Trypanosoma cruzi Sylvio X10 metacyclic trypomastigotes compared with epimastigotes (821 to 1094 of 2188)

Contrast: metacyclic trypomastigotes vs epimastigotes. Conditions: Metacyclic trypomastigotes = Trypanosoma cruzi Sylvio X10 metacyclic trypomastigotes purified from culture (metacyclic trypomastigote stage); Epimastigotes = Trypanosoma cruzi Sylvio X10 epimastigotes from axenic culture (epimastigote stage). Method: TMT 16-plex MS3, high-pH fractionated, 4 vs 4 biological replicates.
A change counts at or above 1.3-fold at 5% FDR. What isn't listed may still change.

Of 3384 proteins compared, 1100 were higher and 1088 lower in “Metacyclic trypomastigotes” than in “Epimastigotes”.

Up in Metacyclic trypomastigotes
gene name	protein id	description	fold change	same direction in
C4B63_18g203	A0A2V2VJW1	Uncharacterized protein	2.5x	4/4
C3747_108g182	A0A2V2WE34	Putative retrotransposon hot spot (RHS) protein	2.5x	4/4
TCDM_06903	V5BFN1	Uncharacterized protein	2.5x	4/4
TCDM_00902	V5DSQ8	Clathrin coat assembly protein	2.5x	4/4
TCDM_08331	V5BCE1	ABC transporter	2.5x	4/4
C4B63_18g325	A0A2V2VJW2	Putative endosomal trafficking protein RME-8	2.5x	4/4
C4B63_2g569	A0A2V2W359	BAR domain-containing protein	2.5x	4/4
C4B63_164g21	A0A2V2UMT8	Putative retrotransposon hot spot (RHS) protein	2.4x	4/4
TCDM_06910	V5BFN7	Uncharacterized protein	2.4x	4/4
C4B63_13g310	A0A2V2VPF1	3-oxoacyl-[acyl-carrier-protein] reductase	2.4x	4/4
C3747_70g81	A0A2V2WP05	Putative ADP-ribosylation factor-like 2, arl2	2.4x	4/4
C4B63_55g168	A0A2V2V0I3	Uncharacterized protein	2.4x	4/4
C3747_252g6	A0A2V2VNI9	TerD domain-containing protein	2.4x	4/4
ECC02_000417	A0A7J6YHP7	EF-hand domain-containing protein	2.4x	4/4
TCDM_03244	V5BP43	Flagellum-adhesion glycoprotein	2.4x	4/4
Tc00.1047053506435.420	Q4E300	EF-hand domain-containing protein	2.4x	4/4
Tc00.1047053508965.70	Q4DL89	CSD domain-containing protein	2.4x	4/4
C4B63_10g451	A0A2V2VU94	Phosphate transporter	2.4x	4/4
C4B63_49g71	A0A2V2V4Z1	Flagellar attachment zone protein 1 conserved domain-containing protein	2.4x	4/4
C4B63_12g251	A0A2V2VSM8	Flagellar-associated PapD-like	2.4x	4/4
C4B63_258g18	A0A2V2ULV8	Putative lipase	2.4x	4/4
TCDM_00555	V5BSD1	IQ calmodulin-binding protein	2.4x	4/4
Tcrab11	O60997	Putative GTP-binding protein RAB11	2.4x	4/4
TCDM_07343	V5BAB9	Flagellar attachment zone protein 1	2.4x	4/4
C3747_115g107	A0A2V2WF56	Fibronectin type-III domain-containing protein	2.4x	4/4
C4B63_188g41	A0A2V2URT6	Uncharacterized protein	2.4x	4/4
Tc00.1047053511635.60	Q4CTD3	Ankyrin repeat protein	2.4x	4/4
C4B63_60g174	A0A2V2UYB5	adenylate kinase	2.4x	4/4
TCDM_04673	V5BKN5	Uncharacterized protein	2.4x	4/4
Tc00.1047053506327.50	Q4DBG6	Uncharacterized protein	2.4x	4/4
TCDM_04049	V5BM81	DUF1479 domain protein	2.4x	4/4
TCDM_04803	V5BKC9	Abnormal spindle-like microcephaly-associated protein ASH domain-containing protein	2.4x	4/4
C4B63_14g3	A0A2V2VPL2	Putative hexose transporter	2.3x	4/4
Tc00.1047053505843.24	Q4CVH2	Succinate dehydrogenase, putative	2.3x	4/4
C4B63_83g70	A0A2V2UXI6	Uncharacterized protein	2.3x	4/4
TCDM_01857	V5BT28	Serine-threonine dehydratase	2.3x	4/4
C4B63_52g162	A0A2V2V3T4	EF-hand domain-containing protein	2.3x	4/4
Tc00.1047053506673.30	Q4D6C9	Uncharacterized protein	2.3x	4/4
Tc00.1047053509513.10	Q4CSG5	Trans-sialidase, putative	2.3x	4/4
Tc00.1047053506401.220	Q4E3S1	Electron transfer flavoprotein-ubiquinone oxidoreductase	2.3x	4/4
C4B63_339g2	A0A2V2UH60	Putative cytidine deaminase-like protein	2.3x	4/4
TCDM_02831	V5BV57	glucose-6-phosphate 1-epimerase	2.3x	4/4
C4B63_23g234	A0A2V2VFE8	Putative inosine-adenosine-guanosine-nucleosidehydrolase	2.3x	4/4
TCDM_05529	V5BN13	PDEase domain-containing protein	2.3x	4/4
C4B63_442g10	A0A2V2UGA2	Cilia- and flagella-associated protein 299	2.3x	4/4
TCDM_06747	V5BBE5	Uncharacterized protein	2.3x	4/4
Tc00.1047053507641.50	Q4DYS2	Mucin-associated surface protein (MASP)	2.3x	4/4
C4B63_13g250	A0A2V2VNQ8	Flagellar associated protein	2.3x	4/4
C4B63_31g99	A0A2V2VD44	Uncharacterized protein	2.3x	4/4
TCDM_04801	V5DGN9	ATP-binding cassette protein	2.3x	4/4
C4B63_47g71	A0A2V2V9A2	Putative Voltage-dependent calcium channel subunit	2.3x	4/4
C4B63_21g109	A0A2V2VJT2	Uncharacterized protein	2.3x	4/4
C4B63_18g57	A0A2V2VMX6	Abnormal spindle-like microcephaly-associated protein ASH domain-containing protein	2.3x	4/4
C4B63_14g68	A0A2V2VN32	Paraflagellar rod component	2.3x	4/4
C4B63_14g17	A0A2V2VNG1	Putative small G-protein	2.3x	4/4
C4B63_196g27	A0A2V2UKQ4	Putative peroxisomal membrane protein 4	2.3x	4/4
C4B63_7g424	A0A2V2W074	Serine/threonine-protein kinase TOR	2.3x	4/4
C3747_44g125	A0A2V2WYM9	Uncharacterized protein	2.3x	4/4
C3747_22g57	A0A2V2X717	IQ and ubiquitin-like domain-containing protein	2.3x	4/4
Tc00.1047053506789.340	Q4DZV5	Uncharacterized protein	2.3x	4/4
TCDM_08788	V5D7E6	ATPase	2.3x	4/4
C4B63_95g12	A0A2V2UTA5	Nucleoside-diphosphate kinase	2.3x	4/4
C4B63_9g391	A0A2V2VSS2	Flagellar attachment zone protein 1 conserved domain-containing protein	2.3x	4/4
TCDM_06816	V5DBS9	Nucleoporin	2.3x	4/4
C4B63_20g154	A0A2V2VHQ1	Flagellar Member 7	2.3x	4/4
TCDM_01810	V5B8H7	Uncharacterized protein	2.3x	4/4
C4B63_6g206	A0A2V2VWH7	Uncharacterized protein	2.3x	4/4
C4B63_9g253	A0A2V2VUL8	Variant surface glycoprotein	2.3x	4/4
C4B63_8g48	A0A2V2VTK6	Putative dynein arm light chain	2.3x	4/4
C4B63_46g27	A0A2V2V430	AAA+ ATPase domain-containing protein	2.3x	4/4
TCDM_06838	V5BB58	Uncharacterized protein	2.2x	4/4
Tc00.1047053506693.50	Q4CV63	Uncharacterized protein	2.2x	4/4
TCDM_03556	V5DJU3	Adenylyl cyclase	2.2x	4/4
TCDM_14415	V5BM74	Dynein light chain roadblock	2.2x	4/4
TCDM_06527	V5BGJ6	Rab GDP dissociation inhibitor	2.2x	4/4
C4B63_9g248	A0A2V2VTE2	Intraflagellar transport protein 43	2.2x	4/4
C4B63_21g38	A0A2V2VIX7	Cilia- and flagella-associated protein 45	2.2x	4/4
C3747_125g7	A0A2V2WGA7	Putative flagellar protofilament ribbon protein	2.2x	4/4
TCDM_07220	V5BF17	Cytoskeleton associated protein	2.2x	4/4
Tc00.1047053510187.470	Q4E4A4	Transmembrane protein	2.2x	4/4
C3747_68g74	A0A2V2WPQ7	Superoxide dismutase	2.2x	4/4
C4B63_41g197	A0A2V2V8K2	Integral membrane bound transporter domain-containing protein	2.2x	4/4
C3747_133g40	Q8STF3	Tubulin beta chain	2.2x	4/4
C4B63_61g134	A0A2V2UYZ4	Cilia- and flagella-associated protein 206	2.2x	4/4
C4B63_7g145	A0A2V2VYL5	Uncharacterized protein	2.2x	4/4
TCDM_06209	V5AX22	Fatty acyl CoA synthetase 2	2.2x	4/4
Tc00.1047053506885.390	Q4E4G2	AMP deaminase	2.2x	4/4
C4B63_30g145	A0A2V2VH80	Electron transfer flavoprotein subunit alpha	2.2x	4/4
C4B63_21g298c	A0A2V2VGM9	Nuclear transport factor 2	2.2x	4/4
C4B63_5g307	A0A2V2VXJ2	Putative trans-sialidase, Group V	2.2x	4/4
C4B63_170g30	A0A2V2V472	Putative calmodulin	2.2x	4/4
C3747_63g149	A0A2V2WR51	Putative phosphomannomutase-like protein	2.2x	4/4
C4B63_56g151	A0A2V2UZE7	Uncharacterized protein	2.2x	4/4
C3747_258g5	A0A2V2VMI5	Ankyrin repeat protein	2.2x	4/4
C4B63_41g208	A0A2V2V9W0	Serine/threonine-protein phosphatase	2.2x	4/4
TCDM_00158	V5C2V4	6-phosphogluconate dehydrogenase, decarboxylating	2.2x	4/4
C4B63_98g2	A0A2V2UVB8	Uncharacterized protein	2.2x	4/4
TCDM_00461	V5BBR4	Intraflagellar transport protein 140	2.2x	4/4
C4B63_112g36	A0A2V2VB23	Glycerol-3-phosphate dehydrogenase	2.2x	4/4
Tc00.1047053504797.20	Q4DJ28	COX assembly mitochondrial protein	2.2x	4/4
C4B63_28g67	A0A2V2VBU2	SET domain-containing protein	2.2x	4/4
C4B63_48g140	A0A2V2V597	Leucine-rich repeat protein (LRRP)	2.2x	4/4
TCDM_06051	V5AXL0	Uncharacterized protein	2.2x	4/4
TCDM_08555	V5AS26	ERGIC and golgi family 3	2.2x	4/4
Tc00.1047053503971.50	Q4CY35	Trichohyalin-plectin-homology domain-containing protein	2.2x	4/4
ECC02_007471	A0A7J6XZW4	Uncharacterized protein	2.2x	4/4
Tc00.1047053509683.20	Q4DLU3	Trichohyalin-plectin-homology domain-containing protein	2.2x	4/4
C4B63_2g816	A0A2V2W1L0	Uncharacterized protein	2.2x	4/4
ECC02_006710	A0A7J6Y0J1	Alanine racemase C-terminal domain-containing protein	2.2x	4/4
C4B63_101g21	A0A2V2UVE9	FYVE-type domain-containing protein	2.2x	4/4
C4B63_19g76	A0A2V2VJI8	Uncharacterized protein	2.2x	4/4
TCDM_04218	V5DIB3	Choline dehydrogenase	2.2x	4/4
C4B63_31g107	A0A2V2VAG2	Uncharacterized protein	2.2x	4/4
C3747_2g282	A0A2V2XUB0	Uncharacterized protein	2.2x	4/4
TCDM_03716	V5BIR5	Uncharacterized protein	2.2x	4/4
C4B63_43g160	A0A2V2V793	Letm1 RBD domain-containing protein	2.2x	4/4
TCDM_01596	V5BP91	Cilia- and flagella-associated protein 91	2.2x	4/4
Tc00.1047053508503.20	Q4D214	Cytochrome c oxidase subunit V, putative	2.2x	4/4
TCDM_06824	V5DBT5	Carnitine O-palmitoyltransferase II	2.2x	4/4
TCDM_14035	V5BKZ1	Thioredoxin domain-containing protein	2.2x	4/4
ECC02_006157	A0A7J6Y2D7	Phosphatidylinositol 4-phosphate 5-kinase	2.2x	4/4
C4B63_32g32	A0A2V2VDP9	Uncharacterized protein	2.2x	4/4
C4B63_249g22	A0A2V2UJL0	Putative dihydrolipoamide dehydrogenase	2.2x	4/4
C3747_24g308	A0A2V2X621	Kinesin motor domain-containing protein	2.2x	4/4
C4B63_206g123c	A0A2V2V3K1	Uncharacterized protein	2.2x	4/4
C3747_130g27	A0A2V2WB76	Uncharacterized protein	2.2x	4/4
Tc00.1047053507811.30	Q4DDP2	ATP-dependent RNA helicase	2.2x	4/4
C4B63_79g87	A0A2V2UVX8	phosphoglucomutase (alpha-D-glucose-1,6-bisphosphate-dependent)	2.1x	4/4
C3747_47g242	A0A2V2WYD5	Putative oxidoreductase	2.1x	4/4
C3747_470g2	A0A2V2UU51	Dynein axonemal intermediate chain 4	2.1x	4/4
C3747_212g40	A0A2V2VU56	DNA-directed RNA polymerase	2.1x	4/4
C4B63_80g16	A0A2V2UVF6	Uncharacterized protein	2.1x	4/4
Tc00.1047053509671.110	Q4DJZ1	Uncharacterized protein	2.1x	4/4
C3747_7g412	A0A2V2XJ89	XPC-binding domain-containing protein	2.1x	4/4
Tc00.1047053507053.30	Q4DTK2	UfSP1/2/DUB catalytic domain-containing protein	2.1x	4/4
C4B63_42g270	A0A2V2V7Q9	Putative retrotransposon hot spot (RHS) protein	2.1x	4/4
TCDM_02058	V5B747	Uncharacterized protein	2.1x	4/4

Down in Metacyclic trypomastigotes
symbol	protein id	protein	fold change	same direction in
C4B63_361g14	A0A2V2UGS5	Nucleoside 2-deoxyribosyltransferase	2.3x	4/4
TCDM_00071	V5C2Q3	Uncharacterized protein	2.3x	4/4
Tc00.1047053511585.20	Q4E180	RNA ligase (ATP)	2.3x	4/4
C4B63_350g3	A0A2V2ULR6	Putative glutamamyl carboxypeptidase	2.3x	4/4
MOQ_005266	K2M7A9	E3 ubiquitin-protein ligase	2.3x	4/4
C4B63_13g242	A0A2V2VPK1	Putative 40S ribosomal protein S10	2.3x	4/4
K4DJR1	K4DJR1	Proline racemase	2.3x	4/4
ECC02_008200	A0A7J6XXB1	Non-specific serine/threonine protein kinase	2.3x	4/4
ECC02_002101	A0A7J6YEE5	V-type proton ATPase subunit H	2.3x	4/4
TCDM_04469	V5BGD8	Phosphoglycerate kinase	2.3x	4/4
TCDM_06750	V5DC50	Phosphatidylserine synthase	2.3x	4/4
Tc00.1047053506925.190	Q4E4M8	Prefoldin subunit 4	2.3x	4/4
TCDM_02089	V5BSD6	Uncharacterized protein	2.3x	4/4
TC3_47I12.8	Q8T2W9	TC3_47I12.8	2.3x	4/4
G0Z1N6	G0Z1N6	Nucleoplasmin-like domain-containing protein	2.3x	4/4
P06660	P06660	Heat shock-like 85 kDa protein	2.3x	4/4
TCDM_07377	V5BEV5	Trichohyalin	2.2x	4/4
C4B63_22g292	A0A2V2VG72	Putative deoxyhypusine synthase	2.2x	4/4
TCDM_09573	V5APN8	Golgin-84	2.2x	4/4
TCDM_07401	V5BA09	RRM domain-containing protein	2.2x	4/4
C4B63_2g176	A0A2V2W1M0	Putative elongation factor 1-alpha	2.2x	4/4
MOQ_002274	K2MMU4	Crooked neck	2.2x	4/4
A0A024A3P0	A0A024A3P0	Putative RNA binding protein	2.2x	4/4
TCDM_14364	V5BT87	Uncharacterized protein	2.2x	4/4
TCDM_03646	V5BSS9	Vacuolar ATP synthase subunit d	2.2x	4/4
C3747_37g173	A0A2V2X1M9	Putative ATP-dependent RNA helicase	2.2x	4/4
C4B63_4g429	A0A2V2W136	Putative RNA-binding protein	2.2x	4/4
C3747_184g52	A0A2V2W2R9	Putative guide RNA associated protein, GAP1	2.2x	4/4
TCDM_09229	V5D6H5	Mak10 subunit	2.2x	4/4
TCDM_06598	V5DCD0	Retrotransposon hot spot (RHS) protein	2.2x	4/4
C4B63_24g1258c	A0A2V2VFM1	Uncharacterized protein	2.2x	4/4
ECC02_004962	A0A7J6Y5F2	GPN-loop GTPase 3	2.2x	4/4
C4B63_34g313	A0A2V2V9G6	Putative casein kinase II, alpha chain	2.2x	4/4
C4B63_28g171	A0A2V2VF79	Putative RNA-binding protein 38	2.2x	4/4
C4B63_20g6	A0A2V2VHB2	Putative D-isomer specific 2-hydroxyacid dehydrogenase-protein	2.2x	4/4
C4B63_2g536	A0A2V2W5K4	Putative diacylglycerol acyltransferase	2.2x	4/4
C4B63_304g12	A0A2V2ULC8	Uncharacterized protein	2.2x	4/4
C4B63_19g114	A0A2V2VJ62	COP9 signalosome complex subunit 7	2.2x	4/4
Tc00.1047053509573.40	Q4CUF1	RanBP2-type domain-containing protein	2.2x	4/4
TCDM_07957	V5BDH6	U3 small nucleolar RNA-associated protein 6	2.2x	4/4
TCDM_07892	V5B917	NADH-dependent fumarate reductase	2.2x	4/4
C4B63_42g187	A0A2V2V5K9	Uncharacterized protein	2.2x	4/4
TCDM_14191	V5BU68	Ribosomal protein L37	2.2x	4/4
C4B63_52g33	A0A2V2V1J9	ADP/ATP translocase	2.2x	4/4
C4B63_2g396	A0A2V2W272	Uncharacterized protein	2.2x	4/4
C3747_13g841c	A0A2V2VSP9	Putative 40S ribosomal protein S15A	2.2x	4/4
TCDM_00519	V5BWY8	RNA-binding protein	2.2x	4/4
MOQ_007223	K2MTK4	Methylthioribose-1-phosphate isomerase	2.2x	4/4
MOQ_000399	K2NIZ2	Eukaryotic translation initiation factor 3 subunit a	2.2x	4/4
C4B63_57g123	A0A2V2UZY5	Uncharacterized protein	2.2x	4/4
Tc00.1047053507023.280	Q4DZ57	Adenylate kinase isoenzyme 6 homolog	2.1x	4/4
C4B63_10g442	A0A2V2VUA4	Peroxin-7	2.1x	4/4
C3747_12g340	A0A2V2VVN4	Eukaryotic translation initiation factor 3 subunit k	2.1x	4/4
C3747_18g355	A0A2V2VZT4	Putative ABC transporter	2.1x	4/4
TCDM_01337	V5BZC0	Uncharacterized protein	2.1x	4/4
C4B63_605g4	A0A2V2UFN8	Putative retrotransposon hot spot (RHS) protein	2.1x	4/4
C4B63_102g38	A0A2V2USP8	Putative plectin	2.1x	4/4
TCDM_04160	V5DI82	Mitochondrial RNA binding complex 1 subunit	2.1x	4/4
ECC02_007511	A0A7J6XZA3	arginine--tRNA ligase	2.1x	4/4
C4B63_6g489	A0A2V2VYT2	Sas10 C-terminal domain-containing protein	2.1x	4/4
C4B63_42g248	A0A2V2VB87	Alkylglycerone-phosphate synthase	2.1x	4/4
C3747_4g682	A0A2V2XK72	Glucosidase 2 subunit beta	2.1x	4/4
C4B63_188g47	A0A2V2UQ81	Uncharacterized protein	2.1x	4/4
TCDM_04540	V5BL37	CCT-beta	2.1x	4/4
C4B63_19g36	A0A2V2VIF6	Uncharacterized protein	2.1x	4/4
Tc00.1047053504153.360	Q4E2P8	Succinyl-CoA:3-ketoacid-coenzyme A transferase	2.1x	4/4
TCDM_01832	V5BXQ7	Deoxyuridine triphosphatase	2.1x	4/4
C3747_43g125	A0A2V2WY51	Nodulin-like domain-containing protein	2.1x	4/4
TCDM_08578	V5BGP0	Acetyl-CoA carboxylase	2.1x	4/4
C4B63_16g155	A0A2V2VLZ6	Short-chain dehydrogenase	2.1x	4/4
Tc00.1047053508637.150	Q4DLI2	Ribonuclease L inhibitor, putative	2.1x	4/4
C4B63_127g35	A0A2V2UQJ0	Putative peptidase	2.1x	4/4
TCDM_00204	V5BD06	Uncharacterized protein	2.1x	4/4
TCDM_14394	V5DI02	Tim10-like domain-containing protein	2.1x	4/4
C3747_48g9	A0A2V2UM93	60S ribosomal protein L44	2.1x	4/4
C4B63_23g40	A0A2V2VEZ3	Putative mitochondrial protein 99	2.1x	4/4
C4B63_8g490	A0A2V2VV96	RRM domain-containing protein	2.1x	4/4
TCDM_06646	V5BKV0	RRM domain-containing protein	2.1x	4/4
TCDM_02137	V5BX52	Aldehyde dehydrogenase	2.1x	4/4
C3747_29g243	A0A2V2X4J3	Putative Alpha/beta hydrolase family	2.1x	4/4
C3747_89g172	A0A2V2WKV4	Importin subunit alpha	2.1x	4/4
C3747_41g1242c	A0A2V2WYR7	Prefoldin subunit	2.1x	4/4
C4B63_15g19	A0A2V2VMR6	Putative NADH-dependent fumarate reductase	2.1x	4/4
TCDM_01765	V5BY70	Uncharacterized protein	2.1x	4/4
TCDM_01223	V5BV76	Eukaryotic translation initiation factor 3 subunit L	2.1x	4/4
TCDM_05606	V5DEM3	methionine--tRNA ligase	2.1x	4/4
Tc00.1047053506475.130	Q4DS37	Uncharacterized protein	2.1x	4/4
C4B63_42g80	A0A2V2V5Y9	Succinate dehydrogenase assembly factor 2, mitochondrial	2.1x	4/4
TCDM_07527	V5BEB5	Cytochrome b5 heme-binding domain-containing protein	2.1x	4/4
C4B63_235g5	A0A2V2UJZ5	Ubiquinone biosynthesis protein COQ4 homolog, mitochondrial	2.1x	4/4
TCDM_09818	V5AP55	Fe2OG dioxygenase domain-containing protein	2.1x	4/4
C3747_101g163	A0A2V2WGL6	Putative kinesin-like protein	2.1x	4/4
C4B63_46g51	A0A2V2V453	Transmembrane 9 superfamily member	2.1x	4/4
MOQ_009016	K2LX98	Guide RNA binding protein	2.1x	4/4
C3747_76g227	A0A2V2WP85	Large ribosomal subunit protein bL20c	2.1x	4/4
TCDM_09034	V5BFJ0	Uncharacterized protein	2.1x	4/4
TCDM_00869	V5BVY2	Aspartate aminotransferase	2.1x	4/4
TCDM_06198	V5DD63	Uncharacterized protein	2.1x	4/4
TCDM_13904	V5BR05	Uncharacterized protein	2.1x	4/4
C4B63_32g47	A0A2V2VAH4	RRM domain-containing protein	2x	4/4
C4B63_157g32	A0A2V2UN67	Inosine-5'-monophosphate dehydrogenase	2x	4/4
C4B63_47g83	A0A2V2V3F3	Putative nuclear cap binding complex subunit CBP110	2x	4/4
C4B63_76g56	A0A2V2UWA7	tRNA-binding domain-containing protein	2x	4/4
C4B63_2g551	A0A2V2W2P5	Eukaryotic translation initiation factor 4E-1	2x	4/4
ECC02_005150	A0A7J6Y4U4	Basal body protein	2x	4/4
Tc00.1047053509215.10	Q4D2H0	DNA polymerase	2x	4/4
C4B63_81g92	A0A2V2UYV6	Phosphomannomutase	2x	4/4
ECC02_007016	A0A7J6XZZ4	TFIIS N-terminal domain-containing protein	2x	4/4
C4B63_19g181	A0A2V2VM71	Ribosomal protein L23	2x	4/4
TCDM_06700	V5BBB7	Retrotransposon hot spot (RHS) protein	2x	4/4
C4B63_38g74	A0A2V2V7W4	Elongin-C	2x	4/4
C4B63_16g163	A0A2V2VLN7	Pyridoxal phosphate homeostasis protein	2x	4/4
Tc00.1047053508355.10	Q4E3C9	Uncharacterized protein	2x	4/4
C3747_271g40	A0A2V2VFX3	NTF2 domain-containing protein	2x	4/4
TCDM_00752	V5C0H7	SUI1 domain-containing protein	2x	4/4
TCDM_00269	V5C212	SET domain-containing protein	2x	4/4
C4B63_26g252	A0A2V2VGA8	Putative nucleosome assembly protein-like protein	2x	4/4
C3747_9g373	A0A2V2XFI8	CCAAT-binding factor domain-containing protein	2x	4/4
MOQ_008779	K2MJZ2	Glutamamyl carboxypeptidase, putative,metallo-peptidase, clan MH, family M18, putative	2x	4/4
C4B63_131g51	A0A2V2UQ07	Putative retrotransposon hot spot protein (RHS)	2x	4/4
C3747_41g203	A0A2V2X0W6	Putative co-chaperone GrpE	2x	4/4
Tc00.1047053503541.40	Q4CQ04	Uncharacterized protein	2x	4/4
C4B63_8g189	A0A2V2VX83	Putative chaperone DNAJ protein	2x	4/4
Tc00.1047053506235.10	Q4CSK4	Eukaryotic translation initiation factor 5B	2x	4/4
C4B63_22g71	A0A2V2VG79	Hikeshi-like C-terminal domain-containing protein	2x	4/4
Tc00.1047053511817.240	Q4DYA2	Ribosomal protein L9 domain-containing protein	2x	4/4
C4B63_18g172	A0A2V2VK90	Dynein heavy chain	2x	4/4
TCDM_00895	V5BRC4	Cap-specific mRNA (nucleoside-2'-O-)-methyltransferase	2x	4/4
C4B63_113g39	Q9GZC7	Putative MRB1-associated protein	2x	4/4
C4B63_40g112	A0A2V2V6A7	Uncharacterized protein	2x	4/4
MOQ_006563	K2N4Q5	leucine--tRNA ligase	2x	4/4
C4B63_6g573	A0A2V2VVW0	Leucine zipper transcription factor-like protein 1	2x	4/4
Tc00.1047053508567.49	Q4D8F9	Uncharacterized protein	2x	4/4
C3747_57g66	A0A2V2WV26	Putative Mitochondrial ribosomal protein S18	2x	4/4
TCDM_04340	V5BGV3	Uncharacterized protein	2x	4/4
C4B63_134g37	A0A2V2UPW3	Putative orotidine-5-phosphate decarboxylase/orotate phosphoribosyltransferase	2x	4/4
TCDM_07382	V5DAV6	Mucin-associated surface protein (MASP)	2x	4/4